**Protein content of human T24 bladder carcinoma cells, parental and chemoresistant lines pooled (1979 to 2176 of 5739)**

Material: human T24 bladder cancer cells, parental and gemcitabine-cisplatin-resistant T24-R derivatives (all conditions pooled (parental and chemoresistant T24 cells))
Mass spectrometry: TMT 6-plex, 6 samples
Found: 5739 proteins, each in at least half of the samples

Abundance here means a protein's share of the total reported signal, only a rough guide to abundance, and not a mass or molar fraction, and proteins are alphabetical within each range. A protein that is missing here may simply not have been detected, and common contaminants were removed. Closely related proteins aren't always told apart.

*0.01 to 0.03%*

| Gene or accession | Accession | Protein |
| --- | --- | --- |
| A0A0B4J2A0 | A0A0B4J2A0 | FGGY_N domain-containing protein |
| A0A1U9X8D3 | A0A1U9X8D3 | PPP1R18 |
| A0A3B3ITX4 | A0A3B3ITX4 | Uncharacterized protein |
| A5Y5A3 | A5Y5A3 | PC1/MRPS28 fusion protein |
| A8K454 | A8K454 | cDNA FLJ78187, highly similar to Homo sapiens calmegin, mRNA |
| A8K5C5 | A8K5C5 | Protein PALS1 |
| A8K874 | A8K874 | N-alpha-acetyltransferase 35, NatC auxiliary subunit |
| A8K8N3 | A8K8N3 | cDNA FLJ78740, highly similar to Homo sapiens sperm associated antigen 5 (SPAG5), mRNA |
| AASDHPPT | Q9NRN7 | L-aminoadipate-semialdehyde dehydrogenase-phosphopantetheinyl transferase |
| ABI1 | Q8IZP0 | Abl interactor 1 |
| ADAM10 | O14672 | Disintegrin and metalloproteinase domain-containing protein 10 |
| APP | A0A218KGR2 | Amyloid-beta A4 protein |
| ARHGEF10 | H0YAN8 | Rho guanine nucleotide exchange factor 10 |
| ARMC1 | Q9NVT9 | Armadillo repeat-containing protein 1 |
| ARPC5 | O15511 | Actin-related protein 2/3 complex subunit 5 |
| ATP5F1D | P30049 | ATP synthase F(1) complex subunit delta, mitochondrial |
| AUP1 | Q9Y679 | Lipid droplet-regulating VLDL assembly factor AUP1 |
| B2R6C4 | B2R6C4 | Receptor expression-enhancing protein |
| B2R7D2 | B2R7D2 | Multiple inositol polyphosphate phosphatase 1 |
| B2R841 | B2R841 | Serine/threonine-protein kinase PLK |
| B2R8A2 | B2R8A2 | cDNA, FLJ93804, highly similar to Homo sapiens gp25L2 protein (HSGP25L2G), mRNA |
| B2RBY4 | B2RBY4 | DNA primase |
| B2RCJ6 | B2RCJ6 | cDNA, FLJ96114, highly similar to Homo sapiens bromodomain and WD repeat domain containing 2 (BRWD2), mRNA |
| B2RD19 | B2RD19 | Protein-ribulosamine 3-kinase |
| B3KM97 | B3KM97 | Very-long-chain enoyl-CoA reductase |
| B3KMB8 | B3KMB8 | cDNA FLJ10654 fis, clone NT2RP2005901, highly similar to FAST kinase domains-containing protein 2 |
| B3KMQ6 | B3KMQ6 | cDNA FLJ12172 fis, clone MAMMA1000684, highly similar to Opioid growth factor receptor |
| B3KN49 | B3KN49 | cDNA FLJ13562 fis, clone PLACE1008080, highly similar to Homo sapiens hexamethylene bis-acetamide inducible 1 (HEXIM1), mRNA |
| B3KS69 | B3KS69 | cDNA FLJ35627 fis, clone SPLEN2011139, highly similar to AMSH-like protease |
| B4DLG2 | B4DLG2 | cDNA FLJ58196, highly similar to Zinc finger CCCH domain-containing protein 11A |
| B4DNL1 | B4DNL1 | cDNA FLJ51512, highly similar to Periodic tryptophan protein 1 homolog |
| B4DNR3 | B4DNR3 | cDNA FLJ52710, highly similar to Abhydrolase domain-containing protein 14B |
| B4DQE1 | B4DQE1 | Annexin |
| B4DSV8 | B4DSV8 | cDNA FLJ54146, highly similar to Growth hormone-inducible transmembrane protein |
| B4DZK8 | B4DZK8 | cDNA FLJ61192, highly similar to Erythrocyte band 7 integral membrane protein |
| BAX | Q07812 | Apoptosis regulator BAX |
| BNIP1 | Q12981 | Vesicle transport protein SEC20 |
| BPNT2 | Q9NX62 | Golgi-resident adenosine 3',5'-bisphosphate 3'-phosphatase |
| BPTF | Q12830 | Nucleosome-remodeling factor subunit BPTF |
| BROX | Q5VW32 | BRO1 domain-containing protein BROX |
| CAPZA2 | P47755 | F-actin-capping protein subunit alpha-2 |
| CASP4 | P49662 | Caspase-4 |
| CCDC25 | Q7Z5U5 | Coiled-coil domain-containing protein 25 |
| CCZ1B | P86790 | Vacuolar fusion protein CCZ1 homolog B |
| CD9 | A0A7I2V3T0 | CD9 antigen |
| CDK2 | P24941 | Cyclin-dependent kinase 2 |
| CFAP20 | Q9Y6A4 | Cilia- and flagella-associated protein 20 |
| CHD1 | O14646 | Chromodomain-helicase-DNA-binding protein 1 |
| CHD8 | Q9HCK8 | Chromodomain-helicase-DNA-binding protein 8 |
| CHEK1 | O14757 | Serine/threonine-protein kinase Chk1 |
| CNBP | A0A0S2Z4K2 | CCHC-type zinc finger nucleic acid binding protein isoform 3 |
| CRYZ | Q08257 | Quinone oxidoreductase |
| CZIB | Q9NWV4 | CXXC motif containing zinc binding protein |
| DCAF13 | A0A087WT20 | DDB1- and CUL4-associated factor 13 |
| DDAH1 | O94760 | N(G),N(G)-dimethylarginine dimethylaminohydrolase 1 |
| DKFZp564P2364 | Q658K0 | Vacuolar protein sorting-associated protein 11 homolog |
| DNAPTP6 | A0A024R3V0 | DNA polymerase-transactivated protein 6, isoform CRA_a |
| DPCD | Q9BVM2 | Protein DPCD |
| DTD1 | Q8TEA8 | D-aminoacyl-tRNA deacylase 1 |
| ECE1 | A1PUP8 | Endothelin-converting enzyme 1 |
| EHBP1 | A0A140VK17 | EH domain binding protein 1, isoform CRA_a |
| EIF2D | P41214 | Eukaryotic translation initiation factor 2D |
| EIF4G3 | A0A8I5KV92 | Eukaryotic translation initiation factor 4 gamma 3 |
| ELP3 | Q9H9T3 | Elongator complex protein 3 |
| ETHE1 | A0A0S2Z580 | Ethylmalonic encephalopathy 1 isoform 2 |
| EWSR1 | B0QYK0 | RNA-binding protein EWS |
| FBXO2 | Q9UK22 | F-box only protein 2 |
| FOXRED1 | A0A8J9AK24 | FAD-dependent oxidoreductase domain-containing protein 1 |
| FYCO1 | Q9BQS8 | FYVE and coiled-coil domain-containing protein 1 |
| GALNT7 | Q86SF2 | N-acetylgalactosaminyltransferase 7 |
| GINS3 | A0A0S2Z5L0 | DNA replication complex GINS protein PSF3 |
| GLTP | Q9NZD2 | Glycolipid transfer protein |
| GMFB | P60983 | Glia maturation factor beta |
| GNL2 | Q13823 | Nucleolar GTP-binding protein 2 |
| GTF2F1 | P35269 | General transcription factor IIF subunit 1 |
| GTPBP10 | A4D1E9 | GTP-binding protein 10 |
| H0YHG0 | H0YHG0 | DnaJ homolog subfamily C member 14 |
| HELZ2 | Q9BYK8 | 3'-5' exoribonuclease HELZ2 |
| HINT1 | A0A384NPU2 | Epididymis secretory sperm binding protein |
| HMGB2 | P26583 | High mobility group protein B2 |
| HMMR | O75330 | Hyaluronan mediated motility receptor |
| HOMER3 | Q9NSC5 | Homer protein homolog 3 |
| IPO11 | Q9UI26 | Importin-11 |
| ISG15 | A0A096LNZ9 | Ubiquitin-like protein ISG15 |
| ITGA2 | E7EMF1 | Integrin alpha-2 |
| ITPR2 | Q14571 | Inositol 1,4,5-trisphosphate-gated calcium channel ITPR2 |
| IVD | A0A0A0MT83 | Isovaleryl-CoA dehydrogenase, mitochondrial |
| JMJD1C | B7ZLC8 | JMJD1C protein |
| KAT7 | O95251 | Histone acetyltransferase KAT7 |
| KRT7 | P08729 | Keratin, type II cytoskeletal 7 |
| LEMD2 | Q8NC56 | LEM domain-containing protein 2 |
| LSM2 | Q9Y333 | U6 snRNA-associated Sm-like protein LSm2 |
| MGST1 | A0A024RAX2 | Glutathione transferase |
| MICALL1 | B0QY91 | MICAL-like protein 1 |
| MIF | I4AY87 | Epididymis secretory sperm binding protein |
| MORF4L1 | B3KTM8 | Mortality factor 4-like protein 1 |
| MRPL15 | Q9P015 | Large ribosomal subunit protein uL15m |
| MRPS35 | P82673 | Small ribosomal subunit protein mS35 |
| MTX2 | O75431 | Metaxin-2 |
| MVD | P53602 | Diphosphomevalonate decarboxylase |
| MYD88 | Q99836 | Myeloid differentiation primary response protein MyD88 |
| MYDGF | Q969H8 | Myeloid-derived growth factor |
| NAA50 | E7EQ69 | N-alpha-acetyltransferase 50 |
| NCOR1 | O75376 | Nuclear receptor corepressor 1 |
| NDUFA7 | Q6IB89 | NADH dehydrogenase [ubiquinone] 1 alpha subcomplex subunit 7 |
| NDUFAF2 | Q8N183 | NADH dehydrogenase [ubiquinone] 1 alpha subcomplex assembly factor 2 |
| NDUFAF4 | Q9P032 | NADH dehydrogenase [ubiquinone] 1 alpha subcomplex assembly factor 4 |
| NELFA | A0A0C4DFX9 | Negative elongation factor A |
| NELFE | P18615 | Negative elongation factor E |
| NIP30 | A0A024R6T8 | NEFA-interacting nuclear protein NIP30, isoform CRA_a |
| NIPSNAP1 | Q9BPW8 | Protein NipSnap homolog 1 |
| NOL9 | Q5SY16 | Polynucleotide 5'-hydroxyl-kinase NOL9 |
| NPM3 | O75607 | Nucleoplasmin-3 |
| NRBP1 | Q9UHY1 | Nuclear receptor-binding protein |
| NT5C3A | X6RM59 | 5'-nucleotidase |
| NUCB2 | P80303 | Nucleobindin-2 |
| NUMB | P49757 | Protein numb homolog |
| NUP37 | Q8NFH4 | Nucleoporin Nup37 |
| O00374 | O00374 | LINE-1 retrotransposable element ORF1 protein |
| OCIAD1 | Q9NX40 | OCIA domain-containing protein 1 |
| OSTF1 | Q92882 | Osteoclast-stimulating factor 1 |
| PAFAH1B3 | A0A024R0L6 | Epididymis secretory sperm binding protein |
| PCCA | P05165 | Propionyl-CoA carboxylase alpha chain, mitochondrial |
| PDXDC1 | Q6P996 | Pyridoxal-dependent decarboxylase domain-containing protein 1 |
| PELO | Q9BRX2 | Protein pelota homolog |
| PLBD2 | Q8NHP8 | Putative phospholipase B-like 2 |
| POLD2 | P49005 | DNA polymerase delta subunit 2 |
| POLR1B | Q9H9Y6 | DNA-directed RNA polymerase I subunit RPA2 |
| PPIH | Q6FH57 | Peptidyl-prolyl cis-trans isomerase |
| PPL | K7EKI8 | Periplakin |
| PPM1F | P49593 | Protein phosphatase 1F |
| PRDX4 | Q13162 | Peroxiredoxin-4 |
| PRKAA1 | Q13131 | 5'-AMP-activated protein kinase catalytic subunit alpha-1 |
| PRKCD | Q05655 | Protein kinase C delta type |
| PRPS1 | B1ALA9 | Ribose-phosphate pyrophosphokinase 1 |
| PRPS2 | P11908 | Ribose-phosphate pyrophosphokinase 2 |
| PSMG1 | O95456 | Proteasome assembly chaperone 1 |
| PSMG2 | Q969U7 | Proteasome assembly chaperone 2 |
| PTRH2 | J3KQ48 | Aminoacyl-tRNA hydrolase |
| Q59GT1 | Q59GT1 | I-kappa-B kinase |
| RAB10 | P61026 | Ras-related protein Rab-10 |
| RAB1A | Q5U0I6 | H.sapiens ras-related Hrab1A protein |
| RAB3B | P20337 | Ras-related protein Rab-3B |
| RBM26 | Q5T8P6 | RNA-binding protein 26 |
| RBM3 | A0A024QYX3 | RNA binding motif (RNP1, RRM) protein 3, isoform CRA_c |
| RUFY2 | H0YD93 | RUN and FYVE domain-containing protein 2 |
| SCARB2 | A0A1W2PQR6 | Lysosome membrane protein 2 |
| SCCPDH | Q8NBX0 | Saccharopine dehydrogenase-like oxidoreductase |
| SF3B4 | Q15427 | Splicing factor 3B subunit 4 |
| SIPA1 | Q96FS4 | Signal-induced proliferation-associated protein 1 |
| SKA3 | Q8IX90 | Spindle and kinetochore-associated protein 3 |
| SKIC8 | Q9GZS3 | Superkiller complex protein 8 |
| SLC27A4 | Q6P1M0 | Long-chain fatty acid transport protein 4 |
| SLC4A2 | Q9UEY5 | Anion exchange protein |
| SLK | Q9H2G2 | STE20-like serine/threonine-protein kinase |
| SLTM | Q9NWH9 | SAFB-like transcription modulator |
| SMAD4 | K7EIU8 | Mothers against decapentaplegic homolog |
| SMC5 | Q8IY18 | Structural maintenance of chromosomes protein 5 |
| SMC6 | A0A2S1ZR87 | Structural maintenance of chromosomes 6 |
| SMURF2 | Q9HAU4 | E3 ubiquitin-protein ligase SMURF2 |
| SNAP23 | A8K287 | Synaptosomal-associated protein |
| SNAP29 | O95721 | Synaptosomal-associated protein 29 |
| SNCA | Q4W5L2 | Alpha-synuclein |
| SNRPD1 | P62314 | Small nuclear ribonucleoprotein Sm D1 |
| SOAT1 | P35610 | Sterol O-acyltransferase 1 |
| SP100 | P23497 | Nuclear autoantigen Sp-100 |
| SPAG7 | I3L0X5 | Sperm-associated antigen 7 |
| SPATA5 | A0A6Q8PGU6 | Vesicle-fusing ATPase |
| SPECC1L | A0A494C1J1 | Cytospin-A |
| SSR1 | A0A3B3IRT8 | Translocon-associated protein subunit alpha |
| STAG1 | Q8WVM7 | Cohesin subunit SA-1 |
| STT3B | Q8TCJ2 | Dolichyl-diphosphooligosaccharide--protein glycosyltransferase subunit STT3B |
| STX5 | Q13190 | Syntaxin-5 |
| TAF6 | P49848 | Transcription initiation factor TFIID subunit 6 |
| TFB2M | Q9H5Q4 | Dimethyladenosine transferase 2, mitochondrial |
| TGFB1I1 | O43294 | Transforming growth factor beta-1-induced transcript 1 protein |
| TIMM13 | Q9Y5L4 | Mitochondrial import inner membrane translocase subunit Tim13 |
| TKFC | Q3LXA3 | Triokinase/FMN cyclase |
| TMX2 | Q9Y320 | Thioredoxin-related transmembrane protein 2 |
| TNS3 | Q68CZ2 | Tensin-3 |
| TOMM22 | Q9NS69 | Mitochondrial import receptor subunit TOM22 homolog |
| TOMM5 | Q8N4H5 | Mitochondrial import receptor subunit TOM5 homolog |
| TOR4A | Q9NXH8 | Torsin-4A |
| TRIOBP | Q9H2D6 | TRIO and F-actin-binding protein |
| TRMT6 | Q9UJA5 | tRNA (adenine(58)-N(1))-methyltransferase non-catalytic subunit TRM6 |
| TRNT1 | Q96Q11 | CCA tRNA nucleotidyltransferase 1, mitochondrial |
| TSNAX | A0A024R3V8 | Translin-associated factor X, isoform CRA_c |
| TTF2 | Q9UNY4 | Transcription termination factor 2 |
| TUBGCP2 | Q9BSJ2 | Gamma-tubulin complex component 2 |
| UBE3A | A0A6Q8PHE5 | Ubiquitin-protein ligase E3A |
| UBR7 | Q05DA8 | UBR7 protein |
| UQCRH | Q567R0 | UQCRH protein |
| UTP18 | Q9Y5J1 | U3 small nucleolar RNA-associated protein 18 homolog |
| VIRMA | Q69YN4 | Protein virilizer homolog |
| VPS18 | A0A024R9R3 | Vacuolar protein sorting-associated protein 18 homolog |
| WASL | O00401 | Actin nucleation-promoting factor WASL |
| WTAP | Q15007 | Pre-mRNA-splicing regulator WTAP |
| XIAP | P98170 | E3 ubiquitin-protein ligase XIAP |